== Nfic, Nuclear factor 1 in Rattus norvegicus ==

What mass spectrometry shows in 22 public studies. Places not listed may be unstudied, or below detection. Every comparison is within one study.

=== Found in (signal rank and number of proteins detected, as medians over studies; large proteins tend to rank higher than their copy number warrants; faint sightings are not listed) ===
  R28 cells	#1100 of 4200 (1 study)
  ovary	#1100 of 2400 (1 study)
  INS-1 cells	#1800 of 5000 (1 study)
  INS-1E cells	#2400 of 6300 (2 studies, 1600 to 3100)
  glomerulus	#2500 of 6200 (1 study)
  right atrium	#2400 of 5700 (1 study)
  RCS cells	#1800 of 3400 (1 study)
  kidney tubules	#2600 of 5900 (1 study)
  left atrium	#2500 of 5600 (1 study)
  cultured neuronal cells	#2800 of 6300 (1 study)
  atrial cardiomyocytes	#2500 of 4400 (1 study)
  neurointermediate lobe of pituitary	#3200 of 7000 (1 study)
  left ventricle	#2800 of 5400 (1 study)
  right ventricle	#2900 of 5300 (1 study)
  spinal cord	#3400 of 7100 (1 study)
  PC12 cells	#2700 of 3900 (1 study)
  liver	#2700 of 4100 (1 study)
  heart	#3400 of 6500 (2 studies, 2900 to 4000)
  kidney	#4000 of 7600 (2 studies, 3200 to 4800)
  cardiomyocytes	#3400 of 5500 (1 study)

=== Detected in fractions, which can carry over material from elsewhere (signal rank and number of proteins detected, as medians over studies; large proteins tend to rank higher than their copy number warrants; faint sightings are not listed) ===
  INS-1E cells, nucleus	#1500 of 9300 (1 study)
  INS-1E cells, membranes	#1600 of 9300 (1 study)

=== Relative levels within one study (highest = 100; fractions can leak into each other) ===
  fractions of INS-1E cells: nucleus 100, membranes 64, whole 28, cytoplasm 6

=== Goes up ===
  1 day of differentiation vs undifferentiated myoblasts, in membrane-enriched fraction of rat L6 myoblast cell line differentiated into myotubes: 1.4-fold (n=3)
  3 days of differentiation vs undifferentiated myoblasts, in membrane-enriched fraction of rat L6 myoblast cell line differentiated into myotubes: 1.8-fold (n=3)
  7-day myotubes vs undifferentiated myoblasts, in membrane-enriched fraction of rat L6 myoblast cell line differentiated into myotubes: 1.8-fold (n=3)

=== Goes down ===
  6 h after oleic acid vs before treatment, in lung tissue of rats: 1.7-fold (n=3)
  24 h after oleic acid vs before treatment, in lung tissue of rats: 1.5-fold (n=3)

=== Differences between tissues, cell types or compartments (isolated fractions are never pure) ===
  cytoplasm vs total lysate, in Rattus norvegicus INS-1E cells: 5.9-fold lower (n=3)
  membrane fraction vs total lysate, in Rattus norvegicus INS-1E cells: 1.9-fold higher (n=3)
  nucleus vs total lysate, in Rattus norvegicus INS-1E cells: 3.3-fold higher (n=3)

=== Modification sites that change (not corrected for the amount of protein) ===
  S333 phosphorylation (O70188): cyclosporine A (3 days) vs saline vehicle, in kidney of Wistar rats: 1.3-fold higher (n=4)
  S337 phosphorylation (O70188): hyperosmotic stress vs untreated, in differentiated rat L6 myotubes: 6.9-fold lower (n=3)